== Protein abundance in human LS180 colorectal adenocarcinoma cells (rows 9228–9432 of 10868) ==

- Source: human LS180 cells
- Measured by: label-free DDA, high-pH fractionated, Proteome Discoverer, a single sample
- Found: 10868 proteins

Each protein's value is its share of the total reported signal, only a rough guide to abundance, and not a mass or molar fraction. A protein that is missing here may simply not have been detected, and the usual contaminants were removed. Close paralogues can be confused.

rank	gene	name	amount (ppm)
9228	DUSP7	Dual specificity protein phosphatase 7	0.8
9229	ENKD1	Enkurin domain-containing protein 1	0.8
9230	PLA2G6	85/88 kDa calcium-independent phospholipase A2	0.79
9231	ST3GAL6	Type 2 lactosamine alpha-2,3-sialyltransferase	0.79
9232	JAM3	Junctional adhesion molecule C	0.79
9233	TWSG1	Twisted gastrulation protein homolog 1	0.79
9234	SLC45A4	Solute carrier family 45 member 4	0.79
9235	ENTPD7	Ectonucleoside triphosphate diphosphohydrolase 7	0.79
9236	ZNF532	Zinc finger protein 532	0.79
9237	ROR1	Inactive tyrosine-protein kinase transmembrane receptor ROR1	0.79
9238	ZBTB18	Zinc finger and BTB domain-containing protein 18	0.79
9239	BAAT	Bile acid-CoA:amino acid N-acyltransferase	0.79
9240	NR1H2	Oxysterols receptor LXR-beta	0.79
9241	HERC3	Probable E3 ubiquitin-protein ligase HERC3	0.79
9242	CAV2	Caveolin-2	0.78
9243	BMP4	Bone morphogenetic protein 4	0.78
9244	LTBP1	Latent-transforming growth factor beta-binding protein 1	0.78
9245	KIF5A	Kinesin heavy chain isoform 5A	0.78
9246	CELSR1	Cadherin EGF LAG seven-pass G-type receptor 1	0.78
9247	PELI1	E3 ubiquitin-protein ligase pellino homolog 1	0.78
9248	ZNF613	Zinc finger protein 613	0.78
9249	IFT43	Intraflagellar transport protein 43 homolog	0.78
9250	MERTK	Tyrosine-protein kinase Mer	0.78
9251	SLC37A1	Glucose-6-phosphate exchanger SLC37A1	0.78
9252	FMOD	Fibromodulin	0.78
9253	PJA1	E3 ubiquitin-protein ligase Praja-1	0.78
9254	DBNDD1	Dysbindin domain-containing protein 1	0.78
9255	RBBP8NL	RBBP8 N-terminal-like protein	0.78
9256	CHST11	Carbohydrate sulfotransferase 11	0.78
9257	SH3GL3	Endophilin-A3	0.78
9258	ZDBF2	DBF4-type zinc finger-containing protein 2	0.77
9259	APLF	Aprataxin and PNK-like factor	0.77
9260	CDKN2B	Cyclin-dependent kinase 4 inhibitor B	0.77
9261	MAPT	Microtubule-associated protein tau	0.77
9262	RGPD2	RANBP2-like and GRIP domain-containing protein 2	0.77
9263	BASP1	Brain acid soluble protein 1	0.77
9264	PON1	Serum paraoxonase/arylesterase 1	0.77
9265	AFAP1L1	Actin filament-associated protein 1-like 1	0.76
9266	ZNF468	Zinc finger protein 468	0.76
9267	PTPRH	Receptor-type tyrosine-protein phosphatase H	0.76
9268	CLSTN3	Calsyntenin-3	0.76
9269	RFESD	Rieske domain-containing protein	0.76
9270	CARMIL2	Capping protein, Arp2/3 and myosin-I linker protein 2	0.76
9271	FZD3	Frizzled-3	0.76
9272	GLB1L	Beta-galactosidase-1-like protein	0.76
9273	POTEI	POTE ankyrin domain family member I	0.76
9274	RFXANK	DNA-binding protein RFXANK	0.76
9275	TMEM132E	Transmembrane protein 132E	0.76
9276	OSMR	Oncostatin-M-specific receptor subunit beta	0.76
9277	AEN	Apoptosis-enhancing nuclease	0.75
9278	MUC17	Mucin-17	0.75
9279	TEX9	Testis-expressed protein 9	0.75
9280	AGBL1	Cytosolic carboxypeptidase 4	0.75
9281	JMJD8	JmjC domain-containing protein 8	0.75
9282	EPOP	Elongin BC and Polycomb repressive complex 2-associated protein	0.75
9283	KIZ	Centrosomal protein kizuna	0.74
9284	PRDM16	Histone-lysine N-methyltransferase PRDM16	0.74
9285	RPS4Y1	Small ribosomal subunit protein eS4, Y isoform 1	0.74
9286	LYSMD3	LysM and putative peptidoglycan-binding domain-containing protein 3	0.74
9287	FMN2	Formin-2	0.74
9288	TFPT	TCF3 fusion partner	0.74
9289	ZNF263	Zinc finger protein 263	0.74
9290	PLEKHD1	Pleckstrin homology domain-containing family D member 1	0.74
9291	GNAO1	Guanine nucleotide-binding protein G(o) subunit alpha	0.74
9292	TNKS2	Poly [ADP-ribose] polymerase tankyrase-2	0.74
9293	IRF5	Interferon regulatory factor 5	0.74
9294	DEPDC1B	DEP domain-containing protein 1B	0.74
9295	C1orf210	Type III endosome membrane protein TEMP	0.74
9296	ZNF84	Zinc finger protein 84	0.74
9297	CD200	OX-2 membrane glycoprotein	0.73
9298	DUSP16	Dual specificity protein phosphatase 16	0.73
9299	AASDH	Beta-alanine-activating enzyme	0.73
9300	VWA2	von Willebrand factor A domain-containing protein 2	0.73
9301	CEP85L	Centrosomal protein of 85 kDa-like	0.73
9302	FIGN	Fidgetin	0.73
9303	LYSMD1	LysM and putative peptidoglycan-binding domain-containing protein 1	0.73
9304	ZNF850	Zinc finger protein 850	0.73
9305	PLAGL2	Zinc finger protein PLAGL2	0.73
9306	STK17A	Serine/threonine-protein kinase 17A	0.73
9307	EMILIN1	EMILIN-1	0.73
9308	ZNF496	Zinc finger protein 496	0.73
9309	TBC1D8	TBC1 domain family member 8	0.73
9310	ZNF716	Zinc finger protein 716	0.73
9311	CAPN13	Calpain-13	0.73
9312	FAT4	Protocadherin Fat 4	0.73
9313	EIF4EBP3	Eukaryotic translation initiation factor 4E-binding protein 3	0.73
9314	ZRANB3	DNA annealing helicase and endonuclease ZRANB3	0.72
9315	SYNGR1	Synaptogyrin-1	0.72
9316	TMEM132A	Transmembrane protein 132A	0.72
9317	RNF24	RING finger protein 24	0.72
9318	RHOBTB1	Rho-related BTB domain-containing protein 1	0.72
9319	VAMP5	Vesicle-associated membrane protein 5	0.72
9320	ADGRL1	Adhesion G protein-coupled receptor L1	0.72
9321	COL15A1	Collagen alpha-1(XV) chain	0.72
9322	PCGF3	Polycomb group RING finger protein 3	0.72
9323	DSE	Dermatan-sulfate epimerase	0.72
9324	SESN3	Sestrin-3	0.72
9325	FAM110A	Protein FAM110A	0.72
9326	C5orf34	Uncharacterized protein C5orf34	0.72
9327	SMOC2	SPARC-related modular calcium-binding protein 2	0.72
9328	LRP11	Low-density lipoprotein receptor-related protein 11	0.72
9329	SGCB	Beta-sarcoglycan	0.72
9330	TAF1A	TATA box-binding protein-associated factor RNA polymerase I subunit A	0.72
9331	DCAF15	DDB1- and CUL4-associated factor 15	0.72
9332	SCMH1	Polycomb protein SCMH1	0.71
9333	SHROOM4	Protein Shroom4	0.71
9334	IRAK3	Interleukin-1 receptor-associated kinase 3	0.71
9335	ASB7	Ankyrin repeat and SOCS box protein 7	0.71
9336	ANKS6	Ankyrin repeat and SAM domain-containing protein 6	0.71
9337	ZNF267	Zinc finger protein 267	0.71
9338	ZNF391	Zinc finger protein 391	0.71
9339	ELFN2	Protein phosphatase 1 regulatory subunit 29	0.71
9340	NR1D2	Nuclear receptor subfamily 1 group D member 2	0.71
9341	C2orf68	UPF0561 protein C2orf68	0.71
9342	MMP1	Interstitial collagenase	0.71
9343	CREB3L4	Cyclic AMP-responsive element-binding protein 3-like protein 4	0.7
9344	HIF1A	Hypoxia-inducible factor 1-alpha	0.7
9345	B9D1	B9 domain-containing protein 1	0.7
9346	ZNF713	Zinc finger protein 713	0.7
9347	ZDHHC14	Palmitoyltransferase ZDHHC14	0.7
9348	ABCC2	ATP-binding cassette sub-family C member 2	0.7
9349	LMBR1	Limb region 1 protein homolog	0.7
9350	SMIM26	Small integral membrane protein 26	0.7
9351	CCDC178	Coiled-coil domain-containing protein 178	0.7
9352	PRXL2C	Peroxiredoxin-like 2C	0.7
9353	CASD1	N-acetylneuraminate (7)9-O-acetyltransferase	0.7
9354	VCF1	Protein VCF1	0.69
9355	TRIM9	E3 ubiquitin-protein ligase TRIM9	0.69
9356	SULT1E1	Sulfotransferase 1E1	0.69
9357	ATP6V0A4	V-type proton ATPase 116 kDa subunit a 4	0.69
9358	COPZ2	Coatomer subunit zeta-2	0.69
9359	EFS	Embryonal Fyn-associated substrate	0.69
9360	ZNF337	Zinc finger protein 337	0.69
9361	FAM83E	Protein FAM83E	0.69
9362	PER2	Period circadian protein homolog 2	0.69
9363	FAM168B	Myelin-associated neurite-outgrowth inhibitor	0.69
9364	TPK1	Thiamine pyrophosphokinase 1	0.69
9365	THNSL2	Threonine synthase-like 2	0.69
9366	RNF141	RING finger protein 141	0.69
9367	ACTN3	Alpha-actinin-3	0.69
9368	TMEM175	Endosomal/lysosomal proton channel TMEM175	0.68
9369	VEGFA	Vascular endothelial growth factor A, long form	0.68
9370	FANCC	Fanconi anemia group C protein	0.68
9371	ANKRD1	Ankyrin repeat domain-containing protein 1	0.68
9372	ZFX	Zinc finger X-chromosomal protein	0.68
9373	IYD	Iodotyrosine deiodinase 1	0.68
9374	DACH1	Dachshund homolog 1	0.68
9375	DHX58	ATP-dependent RNA helicase DHX58	0.68
9376	TSPAN10	Tetraspanin-10	0.68
9377	SH2B3	SH2B adapter protein 3	0.68
9378	PRKX	cAMP-dependent protein kinase catalytic subunit PRKX	0.68
9379	DUS4L	tRNA-dihydrouridine(20a/20b) synthase [NAD(P)+]-like	0.68
9380	KCTD2	BTB/POZ domain-containing protein KCTD2	0.68
9381	TUSC3	Dolichyl-diphosphooligosaccharide--protein glycosyltransferase subunit TUSC3	0.67
9382	HIC2	Hypermethylated in cancer 2 protein	0.67
9383	PRR3	Proline-rich protein 3	0.67
9384	CDC14A	Dual specificity protein phosphatase CDC14A	0.67
9385	ZNF202	Zinc finger protein 202	0.67
9386	PRADC1	Protease-associated domain-containing protein 1	0.67
9387	CYP7B1	Cytochrome P450 7B1	0.67
9388	GPRASP2	G-protein coupled receptor-associated sorting protein 2	0.67
9389	ZNF510	Zinc finger protein 510	0.67
9390	PLXNB3	Plexin-B3	0.67
9391	TUBB8	Tubulin beta-8 chain	0.67
9392	ZSWIM3	Zinc finger SWIM domain-containing protein 3	0.67
9393	FOXQ1	Forkhead box protein Q1	0.67
9394	EEF2KMT	Protein-lysine N-methyltransferase EEF2KMT	0.67
9395	ZNF174	Zinc finger protein 174	0.67
9396	HS3ST3A1	Heparan sulfate glucosamine 3-O-sulfotransferase 3A1	0.67
9397	SLC45A3	Solute carrier family 45 member 3	0.67
9398	IL27RA	Interleukin-27 receptor subunit alpha	0.66
9399	CRY1	Cryptochrome-1	0.66
9400	SFT2D1	Vesicle transport protein SFT2A	0.66
9401	CXCL16	C-X-C motif chemokine 16	0.66
9402	NAPEPLD	N-acyl-phosphatidylethanolamine-hydrolyzing phospholipase D	0.66
9403	ALOX5	Polyunsaturated fatty acid 5-lipoxygenase	0.66
9404	HLA-DPA1	HLA class II histocompatibility antigen, DP alpha 1 chain	0.66
9405	TNFRSF11A	Tumor necrosis factor receptor superfamily member 11A	0.66
9406	ACVR2A	Activin receptor type-2A	0.66
9407	PKLR	Pyruvate kinase PKLR	0.66
9408	TNFSF9	Tumor necrosis factor ligand superfamily member 9	0.66
9409	PDX1	Pancreas/duodenum homeobox protein 1	0.66
9410	ETFBKMT	Electron transfer flavoprotein beta subunit lysine methyltransferase	0.65
9411	H1-4	Histone H1.4	0.65
9412	CAMKV	CaM kinase-like vesicle-associated protein	0.65
9413	PCDH17	Protocadherin-17	0.65
9414	HEG1	Protein HEG homolog 1	0.65
9415	TRIB1	Tribbles homolog 1	0.65
9416	C8orf76	Uncharacterized protein C8orf76	0.65
9417	ZNF141	Zinc finger protein 141	0.65
9418	NAT9	Alpha/beta-tubulin-N-acetyltransferase 9	0.64
9419	TMEM104	Transmembrane protein 104	0.64
9420	KIAA1328	Protein hinderin	0.64
9421	GDPD3	Lysophospholipase D GDPD3	0.64
9422	CD33	Myeloid cell surface antigen CD33	0.64
9423	ELL3	RNA polymerase II elongation factor ELL3	0.64
9424	ZNF213	Zinc finger protein 213	0.64
9425	CLIC2	Chloride intracellular channel protein 2	0.64
9426	MTURN	Maturin	0.64
9427	DEAF1	Deformed epidermal autoregulatory factor 1 homolog	0.63
9428	BRSK1	Serine/threonine-protein kinase BRSK1	0.63
9429	UBTD1	Ubiquitin domain-containing protein 1	0.63
9430	IFTAP	Intraflagellar transport-associated protein	0.63
9431	TSPYL4	Testis-specific Y-encoded-like protein 4	0.63
9432	SALL1	Sal-like protein 1	0.63